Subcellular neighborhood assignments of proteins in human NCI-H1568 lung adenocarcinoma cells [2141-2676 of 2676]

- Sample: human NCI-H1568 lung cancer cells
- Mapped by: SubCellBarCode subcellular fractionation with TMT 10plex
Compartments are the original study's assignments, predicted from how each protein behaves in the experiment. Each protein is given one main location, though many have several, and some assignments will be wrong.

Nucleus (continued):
SAMD1; SAMHD1; SAP130; SAP30BP; SART1; SART3; SATB2; SBNO1; SCAF11; SCAF4; SCAF8; SCAND1; SCEL: annotated in UniProt as cytoplasm and membrane; SCIN: annotated in UniProt as cytoplasm and cytoskeleton; SCLY: annotated in UniProt as cytoplasm and cytosol.
SCML2; SCNM1; SCP2: annotated in UniProt as peroxisome and cytoplasm; SCPEP1: annotated in UniProt as secreted; SDE2; SDF2: annotated in UniProt as secreted; SDF2L1: annotated in UniProt as endoplasmic reticulum; SDF4: annotated in UniProt as Golgi and cytoplasm; SDHAF3: annotated in UniProt as mitochondrion; SDHAF4: annotated in UniProt as mitochondrion; SELENOF: annotated in UniProt as endoplasmic reticulum; SELENOH; SENP1; SENP2; SENP5.
SENP6; SENP7: annotated in UniProt as cytoplasm; SEPHS1; SERBP1; SERPINB7: annotated in UniProt as cytoplasm; SERPINH1: annotated in UniProt as endoplasmic reticulum; SERPINI1: annotated in UniProt as secreted and cytoplasmic vesicle; SET; SETD1A; SETD1B; SETD2; SETMAR; SF1; SF3A2; SF3A3.
SF3B1; SF3B2; SF3B5; SF3B6; SFMBT1; SFPQ; SFR1; SFSWAP; SGF29; SGO2; SHMT2; SIAE: annotated in UniProt as lysosome and cytoplasm; SIL1: annotated in UniProt as endoplasmic reticulum; SINHCAF; SIRT1.
SIRT6; SIVA1; SIX4; SIX5; SKA3; SKIL; SKIV2L2; SKP2; SLAIN2: annotated in UniProt as cytoplasm and cytoskeleton; SLBP; SLC2A4RG; SLC4A1AP; SLF2; SLFN5; SLTM.
SLU7; SMARCA2; SMARCA5; SMARCB1; SMARCC1; SMARCC2; SMARCD3; SMC1A; SMC1B; SMC3; SMC5; SMC6; SMCHD1; SMPDL3A: annotated in UniProt as secreted; SNAPC1.
SNAPC2; SNAPC4; SND1; SNIP1; SNRNP200; SNRNP25; SNRNP27; SNRNP35; SNRNP40; SNRNP48; SNRNP70; SNRPA; SNRPC; SNU13; SNW1.
SOD2: annotated in UniProt as mitochondrion; SON; SORBS1; SORBS2: annotated in UniProt as cytoplasm and perinuclear region; SOX13; SOX15; SOX6; SOX9; SP1; SP100; SP140L; SP3; SP4; SP6; SPAG7.
SPATA20: annotated in UniProt as secreted; SPATS2: annotated in UniProt as cytoplasm; SPATS2L; SPDL1; SPECC1L: annotated in UniProt as cytoplasm and cytoskeleton; SPIN1; SPRTN; SPRYD4; SPTY2D1; SREK1; SRF; SRFBP1: annotated in UniProt as cytoplasm and perinuclear region; SRPK2; SRPX2: annotated in UniProt as secreted and cytoplasm; SRRM1.
SRRM2; SRRT; SRSF1; SRSF11; SRSF2; SRSF3; SRSF4; SRSF5; SRSF7; SRSF9; SS18L1; SSB; SSBP1: annotated in UniProt as mitochondrion; SSBP4; ST3GAL2: annotated in UniProt as Golgi and secreted.
STAG1; STAG2; STAG3; STAU1: annotated in UniProt as cytoplasm and rough endoplasmic reticulum; STAU2; STK35; STRBP: annotated in UniProt as cytoplasm; SUB1; SUCLA2: annotated in UniProt as mitochondrion; SUCLG1: annotated in UniProt as mitochondrion; SUCLG2: annotated in UniProt as mitochondrion; SUDS3; SUGP1; SUMF1: annotated in UniProt as endoplasmic reticulum; SUMF2: annotated in UniProt as endoplasmic reticulum.
SUMO1; SUN1; SUOX: annotated in UniProt as mitochondrion; SUPT20H; SUPT4H1; SUPT5H; SUPT6H; SURF2; SURF6; SUZ12; SYF2; SYMPK; SYNCRIP; SYNE1; SYNPO: annotated in UniProt as cytoplasm and cytoskeleton.
SYNPO2; SZRD1; TACO1: annotated in UniProt as mitochondrion; TAF10; TAF13; TAF15; TAF1A; TAF1B; TAF1C; TAF1D; TAF2; TAF3; TAF4B; TASP1; TBPL1.
TBX3; TCEA1; TCEA2; TCEA3; TCEAL1; TCEAL4; TCEAL8; TCERG1; TCF12; TCF20; TCF3; TCF7L2; TDG; TDP1; TDP2.
TDRP; TEAD1; TEAD3; TEF; TERF2IP; TET2; TET3; TEX10; TFAP2A; TFAP2C; TFAP4; TFB2M: annotated in UniProt as mitochondrion; TFDP1; TFDP2; TFPT.
TGFB1: annotated in UniProt as secreted and extracellular space; TGIF1; THAP11; THAP12; THAP4; THAP7; THEM4: annotated in UniProt as cell membrane and cell projection; THNSL1; THOC1; THOC5; THOC6; THOC7; THRAP3; THUMPD1; THYN1.
TIGD7; TIMM8A: annotated in UniProt as mitochondrion; TIMM8B: annotated in UniProt as mitochondrion; TIMP2: annotated in UniProt as secreted; TINF2; TIPIN; TK2: annotated in UniProt as mitochondrion; TLE1; TLE3; TLE4; TLK1; TLK2; TMLHE: annotated in UniProt as mitochondrion; TMPO; TNKS1BP1.
TNRC18; TOE1; TONSL; TOP1; TOPBP1; TOR1B; TOX4; TP53; TP53BP1; TP53RK; TP73; TPR; TPRN; TPX2; TRAFD1.
TRIB3; TRIM24; TRIM28; TRIM33; TRIM35; TRIM8; TRIML2; TRIR; TRMT1; TRMT10A; TRMT13; TRMT1L; TRMT5; TRMT6; TRMT61A.
TRMT61B: annotated in UniProt as mitochondrion; TRMU: annotated in UniProt as mitochondrion; TRNAU1AP; TRPS1; TRRAP; TSEN2; TSEN34; TSEN54; TSFM: annotated in UniProt as mitochondrion; TSHZ1; TSPYL1; TSPYL2; TSR1; TSSC4; TST: annotated in UniProt as mitochondrion.
TTC14; TTC19: annotated in UniProt as mitochondrion; TTC33; TTF1; TUFM: annotated in UniProt as mitochondrion; TUSC1; TUT1; TXN2: annotated in UniProt as mitochondrion; TXNDC5: annotated in UniProt as endoplasmic reticulum; TXNL4A; TXNRD2: annotated in UniProt as mitochondrion; U2AF2; UBA2; UBAP2L; UBOX5.
UBR5; UBTD1; UBXN7; UGGT1: annotated in UniProt as endoplasmic reticulum; UGGT2: annotated in UniProt as endoplasmic reticulum; UHRF1; UHRF2; UIMC1; UNG; UNKL; UPF3A; URB1; URB2; USF1; USF2.
USP10; USP22; USP3; USP36; USP37; USP39; USP48; USP7; UTP11; UTP14A; UTP14C; UTP15; UTP18; UTP20; UTP3.
UTP6; UTS2: annotated in UniProt as secreted; VARS2: annotated in UniProt as mitochondrion; VEZF1; VGF: annotated in UniProt as secreted and cytoplasmic vesicle; VGLL3; VIRMA; VRK1; VSTM2L; VWA1: annotated in UniProt as secreted and extracellular space; WAC; WAPL; WARS2: annotated in UniProt as mitochondrion; WBP11; WBP4.
WDHD1; WDR12; WDR18; WDR25; WDR3; WDR33; WDR36; WDR4; WDR43; WDR46; WDR55; WDR70; WDR74; WDR75; WDR87.
WDR89; WEE1; WNT4: annotated in UniProt as secreted and extracellular space; XAB2; XPA; XPNPEP3: annotated in UniProt as mitochondrion and cytoplasm; XRCC1; XRCC2; XRCC4; XRCC5; XRCC6; XRN2; YAF2; YARS2: annotated in UniProt as mitochondrion; YBX1.
YBX2; YBX3; YEATS4; YTHDF3: annotated in UniProt as cytoplasm and cytosol; YY1; YY1AP1; ZADH2; ZBED2; ZBED6; ZBTB1; ZBTB14; ZBTB18; ZBTB24; ZBTB25; ZBTB33.
ZBTB37; ZBTB38; ZBTB41; ZBTB43; ZBTB44; ZBTB46; ZBTB48; ZBTB5; ZBTB6; ZBTB9; ZC3H13; ZC3H18; ZC3H3; ZC3H4; ZC3H6.
ZC3H8; ZCCHC3: annotated in UniProt as cytoplasm; ZCCHC4; ZCCHC7; ZCCHC8; ZCCHC9; ZCRB1; ZFAND3; ZFAT; ZFC3H1; ZFHX3; ZFP30; ZFP62; ZFP64; ZFP90.
ZFR; ZFX; ZHX1; ZHX2; ZHX3; ZIC5; ZKSCAN4; ZKSCAN8; ZMAT2; ZMAT5; ZMIZ1; ZMIZ2; ZMYM2; ZMYM4; ZMYM6.
ZMYND8; ZNF101; ZNF12; ZNF124; ZNF131; ZNF134; ZNF142; ZNF143; ZNF148; ZNF16; ZNF185: annotated in UniProt as cytoplasm and cytoskeleton; ZNF207; ZNF217; ZNF274; ZNF275.
ZNF276; ZNF280D; ZNF3; ZNF316; ZNF318; ZNF326; ZNF331; ZNF335; ZNF34; ZNF341; ZNF346; ZNF354A; ZNF397; ZNF407; ZNF408.
ZNF410; ZNF414; ZNF417; ZNF436; ZNF444; ZNF48; ZNF500; ZNF506; ZNF511; ZNF513; ZNF518A; ZNF556; ZNF561; ZNF562; ZNF574.
ZNF579; ZNF581; ZNF592; ZNF593; ZNF597; ZNF598: annotated in UniProt as cytoplasm and cytosol; ZNF609; ZNF613; ZNF616; ZNF628; ZNF629; ZNF638; ZNF653; ZNF654; ZNF655.
ZNF687; ZNF688; ZNF689; ZNF696; ZNF76; ZNF761; ZNF768; ZNF771; ZNF773; ZNF787; ZNF805; ZNF827; ZNF830; ZNF839; ZNF852.
ZNF865; ZNHIT1; ZNHIT3; ZNHIT6; ZRANB2; ZSCAN18; ZSCAN20; ZSCAN25; ZSCAN26; ZXDC; ZZZ3.